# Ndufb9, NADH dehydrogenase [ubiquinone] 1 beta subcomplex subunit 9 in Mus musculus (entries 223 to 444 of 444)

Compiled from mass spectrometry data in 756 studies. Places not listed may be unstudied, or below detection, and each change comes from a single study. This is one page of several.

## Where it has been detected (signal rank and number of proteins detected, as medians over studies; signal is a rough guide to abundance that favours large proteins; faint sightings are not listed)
  late 2-cell embryo | #2400 of 5200 (2 studies, 2300 to 2400)
  cortical GFP-negative cells | #2300 of 4700 (1 study)
  gastruloids | #2400 of 5000 (1 study)
  late 1-cell embryo | #2400 of 5200 (2 studies)
  morula | #2200 of 4300 (2 studies, 1200 to 3200)
  AML12 cells | #2600 of 5800 (2 studies, 2200 to 2900)
  Ba/F3 cells | #2500 of 5300 (2 studies, 2300 to 2600)
  peritoneal exudate cells | #2300 of 4700 (1 study)
  reticulocytes | #1700 of 2700 (1 study)
  embryonic stem cells | #2400 of 5000 (23 studies, middle half 1700 to 2800)
  forepaw | #2000 of 3500 (1 study)
  Paneth cells (Mus musculus with Salmonella enterica) | #2300 of 4600 (1 study)
  AML cells | #2600 of 5600 (1 study)
  alveolar type 2 cells | #2100 of 3700 (1 study)
  spinal cord macrophages | #3100 of 8400 (1 study)
  marginal zone B cells | #2400 of 4900 (1 study)
  muscle stem cells | #2600 of 5900 (2 studies, 1300 to 4000)
  MutuDC cells | #2800 of 6400 (1 study)
  splenic marginal zone B cells | #2400 of 4900 (1 study)
  head | #2600 of 5800 (1 study)
  MII oocytes | #2500 of 5200 (2 studies, 2400 to 2600)
  pelvis | #2700 of 6100 (1 study)
  pancreatic ductal adenocarcinoma xenograft (Homo sapiens with Mus musculus) | #1800 of 2800 (1 study)
  peritoneal mast cells | #2500 of 4700 (1 study)
  NSC-34 cells | #2900 of 6300 (1 study)
  calvaria | #2400 of 4600 (1 study)
  forebrain excitatory neurons | #2500 of 4700 (1 study)
  lymph node T cells | #3100 of 7000 (1 study)
  activated splenocytes | #2700 of 5000 (1 study)
  forearm bone | #3000 of 6400 (1 study)
  MH22a cells | #3100 of 6300 (1 study)
  mIMCD-3 cells | #2900 of 5100 (2 studies, 2600 to 3200)
  pancreatic cancer cells | #3400 of 7100 (1 study)
  blastocyst | #2800 of 4400 (3 studies, 2000 to 3200)
  iKras PDAC cells | #3000 of 5100 (1 study)
  immortalized macrophages | #3000 of 4900 (1 study)
  CLU177 cells | #2800 of 4100 (1 study)
  hepatoma cells | #4000 of 8600 (1 study)
  forebrain | #3800 of 7600 (1 study)
  Th17 cells | #3400 of 6000 (1 study)
  lung fibroblasts | #3700 of 7100 (1 study)
  femur | #3500 of 6200 (1 study)
  lung neutrophils | #2900 of 4200 (1 study)
  liver sinusoidal endothelial cells | #3600 of 6500 (1 study)
  B16 cells | #3400 of 5600 (1 study)
  tenocytes | #3700 of 6200 (1 study)
  Th2 cells | #4000 of 7200 (2 studies, 3900 to 4100)
  LM3 cells | #3600 of 5800 (1 study)
  skin fibroblasts | #3600 of 5400 (1 study)
  mini-oocytes | #3900 of 6000 (1 study)
  B16-F10 cells | #4700 of 7400 (1 study)
  NIH-3T3 cells | #4700 of 6800 (1 study)

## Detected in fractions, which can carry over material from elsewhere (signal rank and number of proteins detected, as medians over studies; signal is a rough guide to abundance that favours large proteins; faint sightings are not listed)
  heart, integral membranes | #60 of 1100 (1 study)
  heart, membranes | #130 of 3800 (2 studies, 110 to 140)
  skeletal muscle, integral membranes | #98 of 1100 (1 study)
  heart, mitochondria | #94 of 890 (15 studies, middle half 80 to 110)
  brain, mitochondria | #170 of 2400 (3 studies, 150 to 250)
  kidney, extracted fraction | #170 of 2300 (1 study)
  skeletal muscle, soluble fraction | #220 of 3100 (1 study)
  striatum, synaptic membranes | #210 of 2700 (2 studies, 140 to 290)
  kidney, integral membranes | #170 of 1700 (1 study)
  skeletal muscle, mitochondria | #120 of 800 (2 studies)
  hippocampus, autophagic vesicles | #180 of 1800 (1 study)
  brown adipose tissue, mitochondria | #150 of 1100 (7 studies, 82 to 430)
  spleen, integral membranes | #230 of 2200 (1 study)
  GT1-7 cells, light organelle pellet | #290 of 3500 (1 study)
  cortical neuron soma, soma | #370 of 5800 (1 study)
  kidney tubular epithelial cells, mitochondria | #190 of 1400 (1 study)
  skeletal muscle, myofibrillar fraction | #200 of 1100 (1 study)
  intestine, integral membranes | #260 of 1900 (1 study)
  kidney, nuclear extract | #520 of 7200 (1 study)
  kidney, mitochondria | #210 of 1100 (2 studies)
  forebrain, integral membranes | #280 of 1900 (1 study)
  skeletal muscle, insoluble fraction | #280 of 1800 (1 study)
  GT1-7 cells, mitochondria | #410 of 3400 (1 study)
  synaptosomes | #330 of 2300 (2 studies, 300 to 360)
  bone marrow, membranes | #650 of 8500 (1 study)
  inferior colliculus, synaptosome-enriched P2 fraction | #500 of 4700 (1 study)
  hippocampus, synaptosomes | #410 of 3100 (5 studies, 180 to 660)
  cerebral cortex, synaptic membranes | #260 of 1100 (1 study)
  brain, membranes | #480 of 3900 (3 studies, 410 to 560)
  cerebral cortex, synaptosomes | #700 of 8100 (1 study)
  brain, extracellular vesicles | #300 of 1300 (1 study)
  neocortex, polysomes | #380 of 2000 (1 study)
  cortical neuron neurites, neurites | #580 of 4500 (1 study)
  brain and spinal cord, myelin | #570 of 4400 (1 study)
  hippocampus, P2 membrane fraction | #470 of 2900 (1 study)
  striatum, synaptic mitochondria | #290 of 1000 (1 study)
  liver, mitochondria | #390 of 1800 (6 studies, 300 to 460)
  brain, myelin | #370 of 1600 (1 study)
  liver, membranes | #630 of 3500 (1 study)
  gastrocnemius muscle, soluble fraction | #730 of 4300 (1 study)
  cerebral cortex, synaptoneurosomes | #840 of 5500 (2 studies, 320 to 1400)
  prefrontal cortex, synaptic membranes | #630 of 3100 (1 study)
  embryonic stem cells, nucleus | #950 of 6700 (1 study)
  brown adipocytes, mitochondria | #660 of 3200 (1 study)
  brain microvessels, microvascular fragments | #1100 of 9100 (1 study)
  primary hepatocytes, insoluble fraction | #560 of 2200 (1 study)
  brain, synaptosomes | #520 of 1800 (1 study)
  striatum, synaptosomes | #1100 of 7800 (1 study)
  brain, synaptic vesicles | #720 of 3100 (1 study)
  intestinal organoids, mitochondria | #660 of 2700 (1 study)
  liver, nuclear extract | #1000 of 6500 (1 study)
  spinal cord, insoluble fraction | #810 of 3800 (1 study)
  striatum synaptosomes, synaptosomes | #740 of 2500 (1 study)
  liver, cytoplasm | #1300 of 6600 (1 study)
  frontal cortex, synaptosomes | #880 of 3000 (1 study)
  C2C12 cells, nucleus | #1300 of 5800 (1 study)
  brain, synaptoneurosomes | #1200 of 4300 (1 study)
  lung, nuclear extract | #1600 of 7400 (1 study)

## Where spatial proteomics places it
  mitochondrion | cortical neurons, primary neurons, liver, E14TG2a cells

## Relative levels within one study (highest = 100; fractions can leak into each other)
  heart mitochondria 100, kidney mitochondria 29, brown adipose tissue mitochondria 17, liver mitochondria 12
  right ventricle 100, left ventricle 53, right atrium 27, left atrium 25
  kidney 100, brain 60, liver 34
  kidney 100, lung 16, spleen 4, thymus 4
  skeletal muscle 100, muscle-tendon junction 94, tendon 27
  BV-2 cells 100, microglia 49, cultured microglia 40
  kidney 100, brain 67, liver 54
  heart 100, skeletal muscle 40, brain 26, kidney 23, down to bone marrow 3
  dorsal spinal cord 100, dorsal root ganglion 56, sciatic nerve 21, paw skin 19
  fractions of 4T1 cells: motile vesicles 100, blebbisomes 69, 2800 g pellet 46, large extracellular vesicles 11, down to small extracellular vesicles 1

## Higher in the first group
  4 weeks vs 1 week of age — brain of C57BL/6J mice — 2.8× (n=9)
  12 weeks high-fat diet vs chow diet, in wild type — brown adipose tissue of mice — 1.6× (n=4)
  Zbed6 knockout vs wild type — C2C12 mouse myoblast cells — 2.1×
  CD3/CD28 activation for 48 h vs non-stimulated, empty vector — primary CD4+ T cells from mice transduced with an empty vector — 1.6× (n=4)
  CYLD-deficient vs wild-type, day 3 of reprogramming — mouse embryonic fibroblasts and early iPSC colonies during reprogramming with Yamanaka factors — 1.8× (n=3)
  CYLD-deficient vs wild-type, day 4 of reprogramming — mouse embryonic fibroblasts and early iPSC colonies during reprogramming with Yamanaka factors — 1.7× (n=3)
  Lonp1 siRNA knockdown (48 h) vs non-targeting siRNA — immortalized mouse embryonic fibroblasts — 7× (n=3)
  Clpp knockout plus Lonp1 knockdown vs control — immortalized mouse embryonic fibroblasts — 7.8× (n=3)
  PD0325901 only (CHIR99021 withdrawn) for 1 day vs 2iL — mouse E14Tg2a embryonic stem cells — 1.7× (n=3)
  120 h vs 0 h — mouse embryonic stem cell-derived gastruloids — 1.7× (n=3)
  4 weeks vs 1 week of age — kidney of C57BL/6J mice — 3.2× (n=10)
  osmotic stress (sucrose 450 mosm/L, 24 h) vs control medium, both Bpgm knockdown — mouse embryonic fibroblast (MEF) cells — 2.1× (n=5)
  24 h 2D culture of primary hepatocytes vs whole liver — primary hepatocytes isolated from liver of adult male C57BL/6NTac mice and 2D-cultured vs liver of adult male C57BL/6NTac mice — 7.7× (n=8)
  zygotene vs leptotene spermatocytes — sorted male germ cells from mouse testis — 1.6× (n=3)
  cold (5 °C) vs thermoneutral (30 °C), 3 weeks — subcutaneous white adipose tissue of male C57BL/6J mice — 4× (n=5)
  exercise training vs sedentary — triceps muscle of mice — 1.5× (n=5)
  5% protein vs 20% protein diet, both high-carbohydrate, wild type — white adipose tissue of mice — 3.1× (n=4)

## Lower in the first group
  Lactobacillus reuteri lysate vs untreated, day 8 of differentiation — 3T3-L1 adipocytes differentiated in culture — 1.9× (n=4)
  angiotensin II infusion vs saline — aorta segments of adult male Apoe-/- mice — 1.5× (n=48)
  activated vs naive — primary B cells from mouse lymph nodes — 2.4× (n=3)
  TLR9 ligand added vs none, in wild-type B cells stimulated with anti-IgM and anti-CD40 — splenic CD23+ B cells from mice, purified and stimulated in vitro — 1.4× (n=4)
  Compound 27 Elovl1 inhibitor (7 days) vs vehicle — membrane fraction of bone marrow cells from INR leukemic mice co-cultured with bone marrow endothelial cells — 1.7× (n=3)
  cold (6 °C) for 3 days vs thermoneutrality (30 °C) — crude mitochondrial fraction from brown adipose tissue of adult mice — 1.5× (n=3)
  cold (6 °C) for 7 days vs thermoneutrality (30 °C) — crude mitochondrial fraction from brown adipose tissue of adult mice — 1.6× (n=3)
  germline Ucp1 knockout vs wild type — brown adipose tissue of adult mice — 2× (n=8)
  T-cadherin siRNA vs control siRNA — C2C12 mouse myotubes — 1.6× (n=4)
  Citrobacter rodentium infection (14 days) vs uninfected, in epithelial Dhps-deleted mice — isolated colonic epithelial cells of mice — 1.7× (n=3)
  epithelial Dhps deletion vs floxed control, both infected with Citrobacter rodentium — isolated colonic epithelial cells of mice — 1.6× (n=3)
  wild-type C. rodentium-attached cells (6 dpi) vs uninfected — EpCAM+ colonic epithelial cells sorted from distal colon of C57BL/6 mice — 1.7× (n=3)
  CRM12 C. rodentium-attached cells (6 dpi) vs uninfected — EpCAM+ colonic epithelial cells sorted from distal colon of C57BL/6 mice — 1.4× (n=3)
  Usp30 knockout vs wild type, IL-2 maintained — in vitro activated cytotoxic T lymphocytes from mouse, maintained in IL-2 — 6.4× (n=4)
  Usp30 knockout vs wild type, both restimulated with anti-CD3 for 4.5 h — in vitro activated cytotoxic T lymphocytes from mouse, maintained in IL-2 — 3.9× (n=4)
  Usp30 knockout vs wild type, both restimulated with anti-CD3 for 4.5 h plus cycloheximide — in vitro activated cytotoxic T lymphocytes from mouse, maintained in IL-2 — 9.6× (n=4)
  day 3 vs day 0 of reprogramming, wild-type — mouse embryonic fibroblasts and early iPSC colonies during reprogramming with Yamanaka factors — 1.6× (n=3)
  1.5 mM IMT (48 h) vs untreated control — mouse embryonic fibroblasts — 2.3× (n=4)
  8 weeks high-fat diet vs 8 weeks regular chow — epididymal visceral white adipose tissue of mice — 4× (n=5)
  4 weeks high-fat diet then 4 weeks chow vs 8 weeks regular chow — epididymal visceral white adipose tissue of mice — 2.5× (n=5)
  50 nM rapamycin (40 h) vs DMSO in Elp3 knockout cells — mouse EPP2 pancreatic cancer cells with doxycycline-induced Cas9 — 1.9× (n=5)
  72 h vs 0 h — mouse embryonic stem cell-derived gastruloids — 1.6× (n=3)
  Clpp knockout vs wild type — heart mitochondria isolated from 17-week-old mice — 1.6× (n=3)
  Ssbp1 knockout vs control — ultrapure mitochondria isolated from hearts of 11-week-old mice — 5.2× (n=5)
  Ssbp1 knockout vs control — ultrapure mitochondria isolated from hearts of 17-week-old mice — 8.5× (n=5)
  heterozygous Chchd10 mutant knock-in vs wild type — heart tissue of mice — 2.7× (n=4)
  Polrmt knockout vs control — Percoll-purified mitochondria from hearts of mice — 4.7× (n=9)
  Tfam knockout vs control — Percoll-purified mitochondria from hearts of mice — 12× (n=2)
  Mterf4 knockout vs control — Percoll-purified mitochondria from hearts of mice — 19× (n=4)
  Lrpprc knockout vs control — Percoll-purified mitochondria from hearts of mice — 2.4× (n=3); this study has 2 more such comparisons
  Slirp knockout vs wild type — Percoll-purified heart mitochondria of 12-week-old C57BL/6N mice — 1.5× (n=5)
  Ant1 knockout vs wild type — hearts of C57BL/6J mice — 3.3× (n=3)
  Barth syndrome model vs wild type, both given solvent — heart tissue of mice — 2.3× (n=3)
  Taz knockout vs wild type, both on regular chow — heart of mice fed regular chow or nicotinamide riboside chow — 2.8× (n=6)
  Rbm20 P635L knock-in vs wild type — NP-40 soluble fraction of left ventricles of 14-17 week old mice — 1.3× (n=6)
  Rbm20 R636Q knock-in vs wild type — NP-40 soluble fraction of left ventricles of 14-17 week old mice — 1.4× (n=6)
  cardiomyocyte Rhot1/2 knockout vs control, at 4 weeks of age — left ventricular heart tissue of mice with cardiomyocyte-selective Rhot1/2 deletion or controls — 1.6× (n=6)
  day 4 neutrophils vs day 0 progenitors, control cells — neutrophils differentiated from mouse Hoxb8 cells for 4 days vs mouse Hoxb8 cell-derived progenitors, before differentiation — 1.9× (n=3)
  LPS (24 h) vs untreated, in wild type cells — immortalized adult-derived mouse microglial (IMG) cells — 1.7× (n=3)
  wild-type Citrobacter rodentium infection vs uninfected — intestinal epithelial cells isolated from the colon of mice — 1.5× (n=2)
  unilateral ureteral obstruction vs sham operation — kidney of adult mice — 3.5× (n=5)
  ischemia-reperfusion injury vs sham, both on methionine-deprived diet — kidney of male mice — 1.5× (n=3)
  DEN-induced tumor vs nontumor tissue of DEN-treated mice — mitochondria isolated from liver of adult C3H/HeJ mice — 2× (n=9)
  IMT vs vehicle, both on a chow diet — liver tissue of adult male C57BL/6N mice on a chow diet — 2.9× (n=3)
  IMT vs vehicle, both on a high-fat diet — liver tissue of adult male C57BL/6N mice on a high-fat diet — 3.2× (n=3)
  IMT vs vehicle, both on a chow diet — ultrapure mitochondria isolated from liver of adult male C57BL/6N mice on a chow diet — 2.8× (n=3)
  IMT vs vehicle, both on a high-fat diet — ultrapure mitochondria isolated from liver of adult male C57BL/6N mice on a high-fat diet — 3.1× (n=3)
  hepatocyte-specific Atg7 knockout vs control — cytoplasmic fraction of livers from 3-month-old C57BL/6 mice — 1.6×
  Neisseria OMVs (50 µg/mL, 24 h) vs PBS — mouse macrophages in culture — 1.6× (n=3)
  IL-4 and IL-33 vs untreated — cultured primary mouse mast cells — 2.1× (n=4)
  IgE, IL-4 and IL-33 vs untreated — cultured primary mouse mast cells — 1.9× (n=4)
  Mfn2 knockout vs control, at 8 weeks — YFP-high sorted Purkinje neurons of mice — 1.6× (n=3)
  IFN-γ activation vs resting — phagosomes isolated from RAW264.7 mouse macrophages — 4.2× (n=3)
  Pkp2 conditional knockout vs control — right ventricle of mice — 1.7× (n=5)
  CAG-TFAM overexpression vs control — skeletal muscle of C57BL/6N mice — 3.5× (n=4)
  smooth muscle-specific LRP1 knockout vs wild type — superior mesenteric artery of 14-week-old mice — 2.5× (n=4)
  high-fat diet vs control diet — visceral white adipose tissue of adult male C57BL/6 mice — 1.7× (n=6)

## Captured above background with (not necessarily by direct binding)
  photocatalyst CAT-S labeling vs no-catalyst control — streptavidin pull-downs of mitochondrial proximity-labeled proteins from dissociated kidney cells of healthy C57BL/6 mice — 3.9× (n=3)
  BMAL1 pull-down vs IgG control, ZT7 — chromatin immunoprecipitates from formaldehyde-crosslinked lung of C57BL/6N mice — quantified only in BMAL1 ZT7 (n=3)
  CLOCK pull-down vs IgG control, ZT7 — chromatin immunoprecipitates from formaldehyde-crosslinked lung of C57BL/6N mice — quantified only in CLOCK ZT7 (n=3)

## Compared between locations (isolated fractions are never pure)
  MoVes vs small EVs — extracellular vesicles from mouse 4T1 breast cancer cells — 310× higher (n=3)
  MoVes vs large EVs — extracellular vesicles from mouse 4T1 breast cancer cells — 7.6× higher (n=3)
  MDVs vs parental mitochondria, PINK1 wild-type — Mus musculus brain — 4.3× lower (n=3)
  cerebellum vs hippocampus, males — Mus musculus synaptic membranes — 2.5× higher (n=4)
  dorsal spinal cord vs dorsal root ganglia — Mus musculus — 1.8× higher (n=6)
  heart vs brown adipose tissue — Mus musculus mitochondria — 6.3× higher (n=5)
  kidney vs liver — Mus musculus mitochondria — 2× higher (n=5)
  kidney vs brain — Mus musculus — 1.6× higher (n=2)
  kidney vs brain — Mus musculus — 1.5× higher (n=2)
  kidney vs liver, ZT4 — Mus musculus nuclear extract — 2.3× higher (n=3)
  kidney vs liver, ZT7 — Mus musculus nuclear extract — 5.3× higher (n=3)
  left atrium vs left ventricle — heart tissue of mice — 2.1× lower (n=3)
  liver vs heart — Mus musculus mitochondria — 8.4× lower (n=5)
  lung vs kidney — Mus musculus — 6.9× lower (n=3)
  lung vs liver — Mus musculus membranes — 4× lower (n=3)
  lung vs liver, ZT7 — Mus musculus nuclear extract — 1.6× higher (n=3)
  lung vs liver, ZT10 — Mus musculus nuclear extract — 2.4× lower (n=3)
  nucleus vs whole cell input — mouse neural stem cells — 1.6× lower (n=4)
  preCFU-E vs preMegE, both wild type — Mus musculus — 1.7× higher (n=3)
  outer nuclear layer vs photoreceptor segments, in control mice — Mus musculus — 6.9× lower (n=6)
  right atrium vs right ventricle — heart tissue of mice — 3.7× lower (n=3)
  type IIx vs type IIb fibers — myosin-heavy-chain-immunolabeled, laser-microdissected skeletal muscle fibers from soleus and tibialis anterior of wild-type mice — 1.6× higher (n=13)
  tendon vs central muscle — soleus muscle of mice, dissected into parts — 3.4× lower (n=4)
  tendon vs muscle-tendon junction — soleus muscle of mice, dissected into parts — 3.5× lower (n=4)